## Glutaminase 1 (glsA1) in Escherichia coli

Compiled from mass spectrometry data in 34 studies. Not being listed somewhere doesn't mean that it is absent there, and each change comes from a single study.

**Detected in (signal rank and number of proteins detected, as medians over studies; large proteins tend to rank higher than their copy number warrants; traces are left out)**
* cultured cells (Escherichia coli with Escherichia phage hildybeyeler): #260 of 2400 (1 study)
* cultured cells (Escherichia coli with Eggerthella lenta): #270 of 1300 (1 study)
* cultured cells: #680 of 1900 (27 studies, middle half 470 to 1200)
* biofilm: #950 of 2100 (2 studies, 690 to 1200)

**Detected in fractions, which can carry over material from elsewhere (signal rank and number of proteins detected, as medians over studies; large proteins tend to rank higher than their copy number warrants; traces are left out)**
* cultured cells, soluble high molecular weight fraction: #220 of 1800 (1 study)
* cultured cells, protein aggregates: #380 of 2400 (1 study)

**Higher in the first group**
* Escherichia coli K12 cells recovered from titanium discs after 24 h | nanopillar surface NW-850-5 vs smooth titanium control surface | 1.6× (n=3)
* uropathogenic Escherichia coli CFT073 cells grown in MOPS glucose minimal medium | fur deletion vs wild type, anaerobic growth | 1.6× (n=3)
* Escherichia coli K-12 DH5α cells grown in M9LB medium | early stationary phase vs exponential phase | 3.6× (n=3)
* Escherichia coli K-12 MG1655 cultures | 5x rnpA49 amplification vs rnpA49 parent, both at 30 C | 2.5× (n=2)
* Escherichia coli BW25113 cells grown in M9 minimal medium | argR deletion vs wild type, both in glucose plus casamino acids | 3.3× (n=3)

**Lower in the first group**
* Escherichia coli K-12 cells | editing-deficient IleRS vs wild-type IleRS, both with clpB deletion and no added amino acid | 2.2× (n=4)
* Escherichia coli K-12 cells | editing-deficient IleRS vs wild-type IleRS, both with clpB deletion and valine added | quantified only in wt Val (n=4)
* Escherichia coli K-12 cells | valine added vs no addition, editing-deficient IleRS with clpB deletion | quantified only in ed dclpB blank (n=4)
* Escherichia coli K-12 cells | valine added vs no addition, editing-deficient IleRS | 5.8× (n=4)
* Escherichia coli K-12 MG1655 cells grown in MOPS glucose minimal medium | fur ryhB double deletion vs wild type, aerobic growth | 1.5× (n=3)
* Escherichia coli K-12 MG1655 cells grown in MOPS glucose minimal medium | aerobic vs anaerobic growth, wild type | 2× (n=3)
* Escherichia coli K-12 cells growing in LB | 90 min outgrowth vs stationary phase (0 min) | 4.2× (n=2)
* Escherichia coli MG1655 cultures grown to mid-log phase | rpoB H526Y mutant vs wild type | 9.1× (n=3)
* Escherichia coli K-12 DH5α cells grown in M9LB medium | exponential phase vs lag phase | 1.7× (n=3)
* Escherichia coli K-12 MG1655 cells grown in Gutnick minimal medium and nitrogen-starved for 24 h | hfq deletion vs wild type | 8× (n=3)
* Escherichia coli BW25113 cells grown anaerobically in LB with nitrate | tusA deletion vs wild type | 3.4× (n=3)
* Escherichia coli BW25113 cells grown anaerobically in LB with nitrate | mnmA deletion vs wild type | 12× (n=3)
* engineered formatotrophic Escherichia coli K4 strains | K4M* strain vs K4e parental strain | 3.7× (n=3)
* engineered formatotrophic Escherichia coli K4 strains | evolved K4Me1 vs K4e parental strain | 9.7× (n=3)
* engineered formatotrophic Escherichia coli K4 strains | evolved K4Me2 vs K4e parental strain | 34× (n=3)
* soluble fraction of E. coli delta metC cells grown in minimal medium to stationary phase | Resc4 expression vs natural metC expression | 1.7× (n=3)

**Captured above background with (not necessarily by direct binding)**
* soluble lysate of Escherichia coli on Ni-NTA columns | Resc4 pull-down vs column without bait | quantified only in Resc4 bait (n=2)
* pull-downs from Escherichia coli MG1655 lysate with immobilized DXPS-ABP 1 adducts | DXPS-ABP 1 adduct pull-down vs biotin control | 3.2× (n=3, technical repeats)